Ero1l (ERO1-like protein alpha), Mus musculus

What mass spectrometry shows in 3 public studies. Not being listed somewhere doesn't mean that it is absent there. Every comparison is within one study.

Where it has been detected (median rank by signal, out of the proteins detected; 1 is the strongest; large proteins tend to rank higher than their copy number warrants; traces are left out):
  Hepa 1-6 cells [rank 2600 of 4500 (1 study)]

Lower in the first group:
  allograft tumors of mouse melanoma cells grown in C57BL/6 mice; Ndufs4 knockout vs non-targeting control: 2.2× (n=4)

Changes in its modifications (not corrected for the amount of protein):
  S106 phosphorylation (Q4FK57): quiescent primary lung fibroblasts from mice, grown to confluence in culture; 450 mOsm/l medium vs 350 mOsm/l control, both at 37 °C: 2.2× higher (n=2)
  S106 phosphorylation (Q4FK57): quiescent primary lung fibroblasts from mice, grown to confluence in culture; 32 °C vs 37 °C, both in 350 mOsm/l medium: 2.5× lower (n=2)
  S115 phosphorylation (Q4FK57): quiescent primary lung fibroblasts from mice, grown to confluence in culture; 450 mOsm/l medium vs 350 mOsm/l control, both at 37 °C: 1.6× lower (n=2)
  S115 phosphorylation (Q4FK57): quiescent primary lung fibroblasts from mice, grown to confluence in culture; 32 °C vs 37 °C, both in 350 mOsm/l medium: 2.2× lower (n=2)
  S121 phosphorylation (Q4FK57): quiescent primary lung fibroblasts from mice, grown to confluence in culture; 450 mOsm/l medium vs 350 mOsm/l control, both at 37 °C: 1.9× higher (n=2)